**BSG, Basigin, Oryctolagus cuniculus**

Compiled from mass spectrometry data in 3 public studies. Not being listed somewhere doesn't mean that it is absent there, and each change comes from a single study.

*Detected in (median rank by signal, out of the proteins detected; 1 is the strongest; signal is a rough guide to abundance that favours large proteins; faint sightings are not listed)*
heart left ventricle  rank 740 of 4300 (1 study)
adipose-derived mesenchymal stem cells  rank 600 of 1800 (1 study)

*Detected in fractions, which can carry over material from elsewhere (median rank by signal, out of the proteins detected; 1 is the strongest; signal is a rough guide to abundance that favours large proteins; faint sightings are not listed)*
sperm, membranes  rank 200 of 680 (1 study)